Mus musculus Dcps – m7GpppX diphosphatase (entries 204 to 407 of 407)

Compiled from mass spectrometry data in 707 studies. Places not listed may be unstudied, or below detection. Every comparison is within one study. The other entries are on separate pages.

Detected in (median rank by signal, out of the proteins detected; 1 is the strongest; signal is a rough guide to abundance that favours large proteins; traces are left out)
  tenocytes — #1800 of 6200 (1 study)
  liver — #1600 of 4900 (81 studies, middle half 1400 to 1900)
  diaphragm — #1800 of 6100 (1 study)
  MH22a cells — #1900 of 6300 (1 study)
  striatum — #1700 of 5400 (8 studies, middle half 1500 to 2200)
  mammary xenograft tumor (Homo sapiens with Mus musculus) — #2200 of 8100 (1 study)
  Hepa 1-6 cells — #1900 of 6100 (2 studies, 1600 to 2100)
  mast cells — #2000 of 6600 (1 study)
  colon absorptive progenitor cells — #990 of 1600 (1 study)
  brain — #1800 of 5200 (40 studies, middle half 1400 to 2300)
  synovial fluid — #1100 of 2000 (1 study)
  podocytes — #1800 of 5500 (2 studies, 1100 to 2600)
  kidney (Mus musculus with Mouse kidney parvovirus) — #1100 of 2100 (1 study)
  subcutaneous adipose tissue — #2000 of 6200 (2 studies, 1900 to 2000)
  E0771 cells — #1900 of 6000 (1 study)
  MEF cells — #1800 of 5100 (1 study)
  visceral adipose tissue — #2000 of 6300 (2 studies, 1900 to 2000)
  intestine — #1900 of 6000 (4 studies, 900 to 3100)
  hippocampal CA pyramidal cell layer — #1500 of 3800 (1 study)
  corpus callosum — #1800 of 5100 (2 studies, 1200 to 2300)
  calvarial osteoblasts — #1700 of 4800 (1 study)
  lens — #1400 of 3100 (2 studies, 1300 to 1400)
  intestinal crypts — #1600 of 4100 (1 study)
  skin fibroblasts — #1900 of 5400 (1 study)
  tendon — #1500 of 3600 (1 study)
  spinal cord — #1500 of 3400 (4 studies, 1200 to 2200)
  cultured hippocampal neurons — #1700 of 4400 (1 study)
  epididymal white adipose tissue — #1800 of 4800 (5 studies, 960 to 2500)
  heart infarct border zone — #1400 of 2900 (1 study)
  full-grown oocytes — #1700 of 4200 (1 study)
  right ventricle — #1800 of 4800 (4 studies, 1400 to 2100)
  prefrontal cortex — #2000 of 5600 (4 studies, 1700 to 2300)
  macrophages — #1900 of 5500 (2 studies, 1900 to 2000)
  lung adenocarcinoma cells — #1900 of 5500 (1 study)
  muscle — #1600 of 3500 (2 studies, 960 to 2200)
  colon enterocytes — #1000 of 1500 (1 study)
  rectus femoris muscle — #1400 of 2700 (1 study)
  hippocampus — #1800 of 4400 (36 studies, middle half 1600 to 2000)
  thoracic aorta — #2400 of 7900 (1 study)
  brainstem — #1900 of 5000 (2 studies, 1800 to 1900)
  mIMCD-3 cells — #1900 of 5100 (2 studies, 1700 to 2200)
  osteoclasts — #1600 of 3400 (1 study)
  C2C12 myotubes — #1600 of 3700 (4 studies, 1300 to 1900)
  cecum — #1700 of 4200 (1 study)
  inhibitory forebrain neurons — #1700 of 3800 (1 study)
  Paneth cells (Mus musculus with Salmonella enterica) — #1800 of 4600 (1 study)
  cortical neurons — #2100 of 5800 (6 studies, 530 to 3400)
  heart — #1700 of 4000 (24 studies, middle half 1500 to 2200)
  muscle-tendon junction — #1600 of 3400 (1 study)
  heart left ventricle — #1900 of 4600 (4 studies, 1400 to 2700)
  EpH4 cells — #1200 of 1800 (1 study)
  dentate gyrus — #1700 of 3800 (2 studies, 1500 to 1900)
  hypothalamus — #2200 of 6300 (5 studies, 1200 to 2400)
  primary hepatocytes — #2000 of 4900 (2 studies, 1400 to 2500)
  kidney medullary cells — #1800 of 4200 (1 study)
  cerebral cortex — #2000 of 5000 (13 studies, middle half 1700 to 2200)
  hepatocytes — #2300 of 6600 (3 studies, 2200 to 3400)
  cortex — #1800 of 4200 (3 studies, 1400 to 2000)
  cortical astrocytes — #2300 of 6500 (1 study)
  embryo — #2100 of 5400 (2 studies, 1200 to 3000)
  MPC3 cells — #1400 of 2500 (1 study)
  colon epithelium (Mus musculus with Citrobacter rodentium) — #2300 of 6300 (1 study)
  Paneth cells — #2000 of 4600 (1 study)
  ventral tegmental area — #1700 of 3200 (1 study)
  morula — #1900 of 4300 (2 studies, 1800 to 2100)
  pancreas — #2500 of 7000 (3 studies, 1000 to 2900)
  Pfa1 embryonic fibroblasts — #1300 of 1900 (1 study)
  oocytes and preimplantation embryos — #1500 of 2600 (1 study)
  pericytes — #2100 of 5000 (1 study)
  left ventricle — #2100 of 4900 (4 studies, 1800 to 2600)
  tail tendon — #1500 of 2300 (1 study)
  right atrium — #2300 of 5500 (2 studies, 1800 to 2700)
  KPK cells — #1900 of 3700 (1 study)
  skin — #1600 of 2600 (4 studies, 1200 to 1900)
  brown adipose tissue — #2200 of 4600 (9 studies, middle half 1800 to 2300)
  circle of Willis — #2000 of 4000 (1 study)
  reprogrammed hepatocytes — #2000 of 3800 (1 study)
  oocytes — #2000 of 3900 (3 studies, 830 to 2300)
  soleus muscle — #2200 of 4500 (6 studies, 1300 to 2800)
  left atrium — #2400 of 5300 (2 studies, 1800 to 3000)
  cerebrospinal fluid — #1700 of 2500 (2 studies, 1500 to 1800)
  MIN6 cells — #3100 of 8300 (1 study)
  colon epithelial cells — #2300 of 4700 (5 studies, 1000 to 2400)
  pancreatic cancer organoids — #2400 of 5100 (1 study)
  colon (Mus musculus with Citrobacter rodentium) — #2300 of 4700 (1 study)
  gastrocnemius muscle — #2200 of 4100 (3 studies, 1700 to 2900)
  bone marrow-derived dendritic cells (Mus musculus with Murine coronavirus) — #1700 of 2600 (1 study)
  Y1 cells — #2000 of 3400 (1 study)
  skeletal muscle — #2200 of 3800 (7 studies, 1700 to 2900)
  hippocampal neurons — #3100 of 7300 (2 studies, 2800 to 3400)
  nucleus pulposus — #2400 of 4300 (1 study)
  small intestine epithelium — #2400 of 4200 (2 studies, 2000 to 2900)
  cortico-hippocampal neurons — #2300 of 3800 (1 study)
  granulosa cells — #2100 of 3200 (1 study)
  quadriceps muscle — #2600 of 4700 (2 studies, 2200 to 3000)
  gonadal white adipocytes — #3300 of 7600 (1 study)
  intestinal epithelial cells — #3400 of 7300 (1 study)
  gastric epithelial cells — #2700 of 4400 (1 study)
  liver-recruited macrophages — #3100 of 4600 (1 study)
  kidney tubules — #4000 of 6100 (2 studies, 3600 to 4400)
  hepatoma cells — #5900 of 8600 (1 study)

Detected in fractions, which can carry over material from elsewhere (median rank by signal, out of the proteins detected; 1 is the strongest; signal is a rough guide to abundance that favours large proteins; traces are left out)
  cortical cultures, culture medium (Mus musculus with Human alphaherpesvirus 1) — #200 of 2600 (1 study)
  cortical cultures, culture medium — #250 of 2500 (1 study)
  mesothelial cells, cytosol — #370 of 4200 (1 study)
  bone marrow, cytoplasm — #500 of 7300 (1 study)
  brain microvessels, microvascular fragments — #630 of 9100 (1 study)
  gonadal white adipocytes, culture medium — #620 of 6900 (1 study)
  retina outer nuclear layer, outer nuclear layer — #450 of 3200 (1 study)
  cerebral cortex, cytosol — #750 of 8200 (1 study)
  hippocampus, cytosol — #740 of 7800 (1 study)
  bone marrow c-Kit+ cells, culture medium — #310 of 1000 (1 study)
  small intestinal epithelial cells, cytosol — #740 of 4900 (1 study)
  stem cells, chromatin — #720 of 4300 (1 study)
  C2C12 cells, cytoplasm — #970 of 6900 (1 study)
  pancreatic cancer cells, culture medium — #620 of 2800 (1 study)
  cancer-associated fibroblasts, culture medium — #700 of 3400 (1 study)
  retina photoreceptor segments, photoreceptor segments — #720 of 3000 (1 study)
  embryonic stem cells, cytosol — #790 of 3300 (1 study)
  lung, nuclear extract — #1200 of 7400 (1 study)
  hepatic stellate cells, cytosol — #790 of 3100 (1 study)
  bone marrow neutrophils, neutrophil extracellular traps — #1000 of 4600 (1 study)
  iKras PDAC cells, OOPS organic phase — #840 of 2800 (1 study)
  bone marrow neutrophils, neutrophil extracellular traps (Mus musculus with SFTS virus) — #1100 of 4200 (1 study)
  liver, post-nuclear supernatant — #1100 of 3800 (1 study)
  MH-S cells, extracellular vesicles — #1200 of 4300 (1 study)
  embryonic stem cells, nucleus — #1200 of 4200 (1 study)
  liver, cytoplasm — #1600 of 6600 (1 study)
  bone marrow, membranes — #2200 of 8500 (1 study)
  kidney, nuclear extract — #2100 of 7200 (1 study)

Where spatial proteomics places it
  cytoplasm — liver

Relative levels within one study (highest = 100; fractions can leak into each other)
  spleen 100, thymus 67, lung 11, kidney 1
  microglia 100, cultured microglia 12, BV-2 cells 11
  bone marrow 100, spleen 99, lung 83, large intestine 80, down to skeletal muscle 31
  fractions of neural stem cells: cytosol 100, whole 43, nucleus 4
  rod photoreceptors 100, cone photoreceptors 56, retina 26
  fractions of 4T1 cells: large extracellular vesicles 100, 2800 g pellet 74, small extracellular vesicles 58, motile vesicles 24, down to blebbisomes 24

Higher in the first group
  trametinib plus nintedanib (3 days) vs untreated — secreted proteins in concentrated culture supernatant of mouse 9091 pancreatic cancer cells — 2.2-fold (n=3)
  trametinib plus nintedanib (7 days) vs untreated — secreted proteins in concentrated culture supernatant of mouse 9091 pancreatic cancer cells — 1.8-fold (n=3)
  midostaurin (100 nM, 24 h) vs untreated — subcellular fractions of mouse Ba/F3 cells expressing FLT3-ITD in the juxtamembrane domain — 1.9-fold (n=3)
  blastocyst vs full-grown oocyte — blastocysts from C57BL/6J female x PWK/PhJ male mice, cultured in vitro from 8-cell embryos vs full-grown oocytes of C57BL/6J female mice — 2.4-fold (n=2)
  day 3 vs day 0 of reprogramming, wild-type — mouse embryonic fibroblasts and early iPSC colonies during reprogramming with Yamanaka factors — 2-fold (n=3)
  unilateral ureteral obstruction vs sham operation — kidney of adult mice — 6.6-fold (n=5)
  Suox knockout vs wild type — liver of mice — 1.5-fold (n=5)
  Ndufs4 knockout vs non-targeting control — allograft tumors of mouse melanoma cells grown in C57BL/6 mice — 1.6-fold (n=4)
  4F mini-oocytes (day 21) vs in vivo fully grown oocytes — oocyte-like cells (mini-oocytes) induced in culture from mouse embryonic stem cells vs fully grown oocytes collected from ovaries of mice — 2.5-fold (n=3)
  8F mini-oocytes (day 21) vs in vivo fully grown oocytes — oocyte-like cells (mini-oocytes) induced in culture from mouse embryonic stem cells vs fully grown oocytes collected from ovaries of mice — 1.8-fold (n=3)
  AdipoR1 knockout vs wild type — neural retina of mice — 1.6-fold (n=6)
  p300/CBP double knockout (day 5) vs wild type — tibialis anterior skeletal muscle of adult mice — 1.5-fold (n=3)

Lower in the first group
  LPS + IL-4 stimulation vs naive — primary B cells from mouse lymph nodes, activated in culture — 2.2-fold (n=3)
  activated vs naive — primary B cells from mouse lymph nodes — 1.7-fold (n=3)
  LPS and IL-4 (24 h) vs naive — CD19+ B cells sorted from lymph nodes of adult C57BL/6 mice — 2.1-fold (n=3)
  anti-CD40 (40 h) vs naive — B cells purified from lymph nodes of adult C57BL/6 mice — 1.5-fold (n=3)
  anti-CD40 + IL-4 (40 h) vs naive — B cells purified from lymph nodes of adult C57BL/6 mice — 2.9-fold (n=3)
  anti-IgM (40 h) vs naive — B cells purified from lymph nodes of adult C57BL/6 mice — 2.2-fold (n=3)
  anti-IgM + anti-CD40 (40 h) vs naive — B cells purified from lymph nodes of adult C57BL/6 mice — 2.4-fold (n=3); this study has 2 more such comparisons
  Compound 27 Elovl1 inhibitor (5 days) vs vehicle — cytoplasmic fraction of bone marrow cells from INR leukemic mice co-cultured with bone marrow endothelial cells — 1.5-fold (n=3)
  CD3/CD28 activation for 24 h vs non-stimulated, empty vector — primary CD4+ T cells from mice transduced with an empty vector — 1.6-fold (n=4)
  CD3/CD28 activation for 48 h vs non-stimulated, empty vector — primary CD4+ T cells from mice transduced with an empty vector — 1.6-fold (n=4)
  CD3/CD28 stimulation for 48 h vs not stimulated, Foxk1 knockout — CD8+ T cells from wild-type mice — 1.8-fold (n=4)
  CRM12 C. rodentium-attached cells (6 dpi) vs uninfected — EpCAM+ colonic epithelial cells sorted from distal colon of C57BL/6 mice — 1.7-fold (n=3)
  CYLD-deficient vs wild-type, day 3 of reprogramming — mouse embryonic fibroblasts and early iPSC colonies during reprogramming with Yamanaka factors — 2.6-fold (n=3)
  CYLD-deficient vs wild-type, day 4 of reprogramming — mouse embryonic fibroblasts and early iPSC colonies during reprogramming with Yamanaka factors — 2.5-fold (n=3)
  epiblast-like cells (48 h differentiation) vs naive embryonic stem cells, both wild type — epiblast-like cells differentiated for 48 h from mouse J1 embryonic stem cells vs naive mouse J1 embryonic stem cells cultured in 2i/LIF — 1.6-fold (n=3)
  cardiac-specific Cox10 knockout vs wild type — heart of young mice — 1.5-fold (n=5)
  high-fat diet-induced obesity vs chow-fed control — inguinal white adipose tissue of adult male C57BL/6J mice — 2.1-fold (n=5)
  wild-type Citrobacter rodentium infection vs uninfected — intestinal epithelial cells isolated from the colon of mice — 1.8-fold (n=2)
  LPS-induced acute lung injury vs saline control — lung tissue of adult male ICR mice — 1.4-fold (n=3)
  32 °C vs 37 °C, both in 350 mOsm/l medium — quiescent primary lung fibroblasts from mice, grown to confluence in culture — 1.5-fold (n=2)
  IL-4 and IL-33 vs untreated — cultured primary mouse mast cells — 1.5-fold (n=4)
  Cln3Δex7/8 homozygous vs control, at 12 months of age — acutely isolated (CD11b MACS) microglia from mice — 1.6-fold (n=4)
  24 h activation with anti-CD3/CD28 vs resting, young mice — naive CD4+ T cells purified from spleens of mice — 1.6-fold (n=3)
  valinomycin vs vehicle — mouse NIH-3T3 fibroblasts — 2.6-fold (n=3)
  postnatal day 5 vs day 2 — oocytes isolated from mouse ovaries — 2.8-fold (n=6)
  postnatal day 15 vs day 10 — oocytes isolated from mouse ovaries — 1.7-fold (n=6)
  beta-cell Vps41 knockout vs floxed control — pancreatic islets of female mice — 1.7-fold (n=3)
  beta-cell Atg7 knockout vs littermate control — islets of Langerhans from young adult mice — 1.4-fold (n=3)
  activated (CD11a-positive) vs control (CD11a-negative) CD4+ T cells, in wild-type mice — flow-sorted splenic CD4+ T cells from Plasmodium chabaudi-infected mice at day 6 of infection — 1.6-fold (n=3)
  activated (CD11a-positive) vs control (CD11a-negative) CD4+ T cells, in P2rx7 knockout mice — flow-sorted splenic CD4+ T cells from Plasmodium chabaudi-infected mice at day 6 of infection — 1.8-fold (n=3)
  cold (5 °C) vs thermoneutral (30 °C), 3 weeks — subcutaneous white adipose tissue of male C57BL/6J mice — 1.7-fold (n=5)
  smooth muscle-specific LRP1 knockout vs wild type — superior mesenteric artery of 14-week-old mice — 1.6-fold (n=4)

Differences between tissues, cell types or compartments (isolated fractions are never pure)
  MoVes vs small EVs — extracellular vesicles from mouse 4T1 breast cancer cells — 2.2-fold lower (n=3)
  MoVes vs large EVs — extracellular vesicles from mouse 4T1 breast cancer cells — 4.9-fold lower (n=3)
  isolated brain endothelial cells vs full brain tissue — Mus musculus — 1.7-fold higher (n=4)
  cerebellum vs frontal cortex — Mus musculus — 1.8-fold higher (n=8)
  dentate gyrus granule cells vs CA pyramidal cells — Mus musculus — 4.2-fold higher (n=2)
  distal vs proximal colon epithelium — Mus musculus — 1.6-fold higher (n=4)
  nuclear extract vs cytosolic fraction — fractions of E14 mouse embryonic stem cells — 6.5-fold lower (n=2)
  kidney vs liver, ZT4 — Mus musculus nuclear extract — 2.2-fold higher (n=3)
  kidney vs liver, ZT7 — Mus musculus nuclear extract — 2.9-fold higher (n=3)
  lung vs kidney — Mus musculus — 9.9-fold higher (n=3)
  lung vs liver, ZT7 — Mus musculus nuclear extract — 6.3-fold higher (n=3)
  lung vs liver, ZT10 — Mus musculus nuclear extract — 2.1-fold higher (n=3)
  nucleus vs whole cell input — mouse neural stem cells — 10-fold lower (n=4)
  nucleus vs cytosol — mouse neural stem cells — 23-fold lower (n=4)
  sorted mast cells vs total peritoneal exudate cells — Mus musculus — 1.6-fold higher (n=6)
  podocytes vs endothelial cells — Mus musculus — 2.1-fold lower (n=5)
  outer nuclear layer vs photoreceptor segments, in control mice — Mus musculus — 1.8-fold higher (n=6)
  TIS vs parental cell lysate — Mus musculus T-cell blasts — 9-fold lower (n=3)
  exosomes vs parental cell lysate — Mus musculus T-cell blasts — 1.7-fold lower (n=3)
  thymus vs spleen — Mus musculus — 1.7-fold lower (n=3)

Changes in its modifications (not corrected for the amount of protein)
  S100 phosphorylation (Q9DAR7): Ybx1 shRNA knockdown vs non-targeting shRNA — mouse Ba/F3 pro-B cells expressing JAK2 V617F — 1.6-fold lower (n=4)
  S100 phosphorylation (Q9DAR7): 32 °C vs 37 °C, both in 350 mOsm/l medium — quiescent primary lung fibroblasts from mice, grown to confluence in culture — 1.8-fold lower (n=2)
  S23 phosphorylation (Q9DAR7): quizartinib (24 h) vs untreated — mouse Ba/F3 cells expressing FLT3-ITD with the insertion in the juxtamembrane domain — 2.2-fold higher (n=4)
  T21 phosphorylation (Q9DAR7): pilocarpine-induced status epilepticus vs mock treatment, both 4 h after, diazepam given to both — hippocampus of adult male C57BL/6N mice — 1.7-fold higher (n=4)